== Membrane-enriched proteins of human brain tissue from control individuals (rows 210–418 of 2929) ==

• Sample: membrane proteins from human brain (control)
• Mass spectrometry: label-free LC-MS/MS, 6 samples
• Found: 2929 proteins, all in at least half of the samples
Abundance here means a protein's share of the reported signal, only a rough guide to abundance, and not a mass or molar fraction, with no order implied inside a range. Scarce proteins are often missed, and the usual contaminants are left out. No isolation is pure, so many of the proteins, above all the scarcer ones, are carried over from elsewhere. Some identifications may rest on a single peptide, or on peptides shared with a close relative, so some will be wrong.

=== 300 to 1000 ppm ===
Acetyl-CoA acetyltransferase, mitochondrial (ACAT1); Cytosolic acyl coenzyme A thioester hydrolase (ACOT7); Long-chain-fatty-acid--CoA ligase 4 (ACSL4); Alpha-centractin (ACTR1A); Alpha-adducin (ADD1); S-adenosylhomocysteine hydrolase-like protein 1 (AHCYL1); Neuroblast differentiation-associated protein AHNAK (AHNAK); Succinate-semialdehyde dehydrogenase, mitochondrial (ALDH5A1); Methylmalonate-semialdehyde/malonate-semialdehyde dehydrogenase [acylating], mitochondrial (ALDH6A1); Alpha-aminoadipic semialdehyde dehydrogenase (ALDH7A1); 4-trimethylaminobutyraldehyde dehydrogenase (ALDH9A1); Annexin A5 (ANXA5); Annexin A7 (ANXA7); AP-2 complex subunit alpha-1 (AP2A1); AP-2 complex subunit mu (AP2M1); Adipocyte plasma membrane-associated protein (APMAP); Apolipoprotein A-I (APOA1); Apolipoprotein E (APOE); Aquaporin-4 (AQP4).
Atlastin-1 (ATL1); Sodium/potassium-transporting ATPase subunit beta-2 (ATP1B2); Plasma membrane calcium-transporting ATPase 3 (ATP2B3); ATP synthase F(1) complex subunit delta, mitochondrial (ATP5F1D); ATP synthase subunit epsilon-like protein, mitochondrial (ATP5F1EP2); ATP synthase F(0) complex subunit f, mitochondrial (ATP5MF); ATP synthase F(0) complex subunit g, mitochondrial (ATP5MG); V-type proton ATPase subunit S1 (ATP6AP1); V-type proton ATPase 16 kDa proteolipid subunit c (ATP6V0C); V-type proton ATPase subunit C 1 (ATP6V1C1); V-type proton ATPase subunit D (ATP6V1D); V-type proton ATPase subunit G 2 (ATP6V1G2); Phospholipid-transporting ATPase IA (ATP8A1); Brevican core protein (BCAN); Myc box-dependent-interacting protein 1 (BIN1); Basigin (BSG); Voltage-dependent calcium channel subunit alpha-2/delta-1 (CACNA2D1); Cell adhesion molecule 3 (CADM3); Calcium-dependent secretion activator 1 (CADPS).
Calreticulin (CALR); Cullin-associated NEDD8-dissociated protein 1 (CAND1); Adenylyl cyclase-associated protein 1 (CAP1); F-actin-capping protein subunit alpha-2 (CAPZA2); Carbonyl reductase [NADPH] 1 (CBR1); T-complex protein 1 subunit beta (CCT2); T-complex protein 1 subunit gamma (CCT3); T-complex protein 1 subunit delta (CCT4); T-complex protein 1 subunit epsilon (CCT5); T-complex protein 1 subunit zeta (CCT6A); T-complex protein 1 subunit eta (CCT7); CD9 antigen (CD9); Hsp90 co-chaperone Cdc37 (CDC37); Cell division control protein 42 homolog (CDC42); Cell cycle exit and neuronal differentiation protein 1 (CEND1); Creatine kinase U-type, mitochondrial (CKMT1A); Clathrin light chain A (CLTA); Clathrin light chain B (CLTB); Clusterin (CLU).
Cytosolic non-specific dipeptidase (CNDP2); Contactin-associated protein 1 (CNTNAP1); Cytochrome c oxidase subunit 5A, mitochondrial (COX5A); Cytochrome c oxidase subunit 5B, mitochondrial (COX5B); Alpha-crystallin B chain (CRYAB); Ketimine reductase mu-crystallin (CRYM); Catenin beta-1 (CTNNB1); Cathepsin D (CTSD); NADH-cytochrome b5 reductase 3 (CYB5R3); Cytochrome c1, heme protein, mitochondrial (CYC1); Cytoplasmic FMR1-interacting protein 2 (CYFIP2); Dynactin subunit 1 (DCTN1); DnaJ homolog subfamily C member 5 (DNAJC5); Dynamin-1-like protein (DNM1L); Inactive dipeptidyl peptidase 10 (DPP10); Dihydropyrimidinase-related protein 3 (DPYSL3); Dihydropyrimidinase-related protein 5 (DPYSL5); Enoyl-CoA hydratase, mitochondrial (ECHS1); Elongation factor 1-gamma (EEF1G).
EH domain-containing protein 3 (EHD3); Band 4.1-like protein 1 (EPB41L1); Epoxide hydrolase 1 (EPHX1); Electron transfer flavoprotein subunit beta (ETFB); Fatty acid synthase (FASN); Fascin (FSCN1); Ferritin light chain (FTL); Neutral alpha-glucosidase AB (GANAB); Putative glutamine amidotransferase-like class 1 domain-containing protein 3B, mitochondrial (GATD3B); Guanine deaminase (GDA); Guanine nucleotide-binding protein G(i) subunit alpha-1 (GNAI1); Guanine nucleotide-binding protein G(q) subunit alpha (GNAQ); Guanine nucleotide-binding protein G(I)/G(S)/G(T) subunit beta-2 (GNB2); Neuronal membrane glycoprotein M6-b (GPM6B); Gelsolin (GSN); Glutathione S-transferase omega-1 (GSTO1); Glutathione S-transferase P (GSTP1); Trifunctional enzyme subunit alpha, mitochondrial (HADHA); Trifunctional enzyme subunit beta, mitochondrial (HADHB).
Heat shock protein HSP 90-beta (HSP90AB1); Heat shock 70 kDa protein 12A (HSPA12A); Heat shock 70 kDa protein 4 (HSPA4); Heat shock protein 105 kDa (HSPH1); Intercellular adhesion molecule 5 (ICAM5); Isocitrate dehydrogenase [NAD] subunit gamma, mitochondrial (IDH3G); GTPase KRas (KRAS); Mitochondrial proton/calcium exchanger protein (LETM1); Galectin-1 (LGALS1); NADP-dependent malic enzyme, mitochondrial (ME3); Moesin (MSN); Myosin-10 (MYH10); Unconventional myosin-Va (MYO5A); Alpha-soluble NSF attachment protein (NAPA); Gamma-soluble NSF attachment protein (NAPG); Neurocalcin-delta (NCALD); Neurochondrin (NCDN); Neutral cholesterol ester hydrolase 1 (NCEH1); Protein NDRG4 (NDRG4).
NADH dehydrogenase [ubiquinone] 1 alpha subcomplex subunit 10, mitochondrial (NDUFA10); NADH dehydrogenase [ubiquinone] 1 alpha subcomplex subunit 12 (NDUFA12); NADH dehydrogenase [ubiquinone] 1 alpha subcomplex subunit 13 (NDUFA13); NADH dehydrogenase [ubiquinone] 1 alpha subcomplex subunit 7 (NDUFA7); NADH dehydrogenase [ubiquinone] 1 alpha subcomplex subunit 9, mitochondrial (NDUFA9); NADH dehydrogenase [ubiquinone] iron-sulfur protein 2, mitochondrial (NDUFS2); NADH dehydrogenase [ubiquinone] iron-sulfur protein 3, mitochondrial (NDUFS3); NADH dehydrogenase [ubiquinone] flavoprotein 1, mitochondrial (NDUFV1); Neuronal growth regulator 1 (NEGR1); Nucleoside diphosphate kinase B (NME2); Neuronal pentraxin-1 (NPTX1); Nuclear migration protein nudC (NUDC); 2-oxoglutarate dehydrogenase-like, mitochondrial (OGDHL); Dynamin-like GTPase OPA1, mitochondrial (OPA1); Oxidation resistance protein 1 (OXR1); Protein disulfide-isomerase (P4HB); Serine/threonine-protein kinase PAK 1 (PAK1); Paralemmin-1 (PALM); Parkinson disease protein 7 (PARK7).
Propionyl-CoA carboxylase beta chain, mitochondrial (PCCB); Protein-L-isoaspartate(D-aspartate) O-methyltransferase (PCMT1); Prenylcysteine oxidase 1 (PCYOX1); Pyruvate dehydrogenase protein X component, mitochondrial (PDHX); ATP-dependent 6-phosphofructokinase, muscle type (PFKM); ATP-dependent 6-phosphofructokinase, platelet type (PFKP); 6-phosphogluconate dehydrogenase, decarboxylating (PGD); Membrane-associated progesterone receptor component 1 (PGRMC1); Prohibitin 1 (PHB1); Prohibitin-2 (PHB2); 1-phosphatidylinositol 4,5-bisphosphate phosphodiesterase beta-1 (PLCB1); Calcineurin subunit B type 1 (PPP3R1); Peroxiredoxin-5, mitochondrial (PRDX5); Peroxiredoxin-6 (PRDX6); cAMP-dependent protein kinase catalytic subunit alpha (PRKACA); Proline-rich transmembrane protein 2 (PRRT2); Glycogen phosphorylase, muscle form (PYGM); Dihydropteridine reductase (QDPR); Ras-related protein Rab-10 (RAB10).
Ras-related protein Rab-11B (RAB11B); Ras-related protein Rab-1B (RAB1B); Ras-related protein Rab-5A (RAB5A); Ras-related protein Rab-7a (RAB7A); Ras-related protein Ral-B (RALB); Ras-related protein Rap-1b (RAP1B); Ras-related protein Rap-2b (RAP2B); Receptor expression-enhancing protein 5 (REEP5); Transforming protein RhoA (RHOA); Small ribosomal subunit protein uS4 (RPS9); Secretory carrier-associated membrane protein 5 (SCAMP5); Succinate dehydrogenase [ubiquinone] iron-sulfur subunit, mitochondrial (SDHB); Neuronal-specific septin-3 (SEPTIN3); Septin-8 (SEPTIN8); Endophilin-B2 (SH3GLB2); Solute carrier family 12 member 5 (SLC12A5); Mitochondrial 2-oxoglutarate/malate carrier protein (SLC25A11); Mitochondrial glutamate carrier 1 (SLC25A22); ADP/ATP translocase 1 (SLC25A4).
ADP/ATP translocase 2 (SLC25A5); Solute carrier family 2, facilitated glucose transporter member 3 (SLC2A3); Electrogenic sodium bicarbonate cotransporter 1 (SLC4A4); Sodium-dependent neutral amino acid transporter SLC6A17 (SLC6A17); Sodium/calcium exchanger 2 (SLC8A2); Beta-synuclein (SNCB); Gamma-synuclein (SNCG); Superoxide dismutase [Cu-Zn] (SOD1); Spectrin beta chain, non-erythrocytic 2 (SPTBN2); Sorcin (SRI); Succinate--CoA ligase [ADP/GDP-forming] subunit alpha, mitochondrial (SUCLG1); Synaptogyrin-3 (SYNGR3); Synaptojanin-1 (SYNJ1); Transgelin-3 (TAGLN3); T-complex protein 1 subunit alpha (TCP1); Mitochondrial import inner membrane translocase subunit TIM44 (TIMM44); Transketolase (TKT); Talin-2 (TLN2); Transmembrane protein 132B (TMEM132B).
Mitochondrial import receptor subunit TOM70 (TOMM70); Tropomyosin alpha-4 chain (TPM4); Tetraspanin-7 (TSPAN7); Tubulin beta chain (TUBB); Tubulin beta-6 chain (TUBB6); Ubiquitin-like modifier-activating enzyme 1 (UBA1); Ubiquitin-ribosomal protein eL40 fusion protein (UBA52); Cytochrome b-c1 complex subunit 7 (UQCRB); Cytochrome b-c1 complex subunit Rieske, mitochondrial (UQCRFS1); Cytochrome b-c1 complex subunit 8 (UQCRQ); Vesicle-associated membrane protein 2 (VAMP2); Vesicle-associated membrane protein 3 (VAMP3); Vesicle-associated membrane protein-associated protein A (VAPA); Versican core protein (VCAN); Transitional endoplasmic reticulum ATPase (VCP); Non-selective voltage-gated ion channel VDAC1 (VDAC1); Non-selective voltage-gated ion channel VDAC2 (VDAC2); 14-3-3 protein beta/alpha (YWHAB); 14-3-3 protein theta (YWHAQ).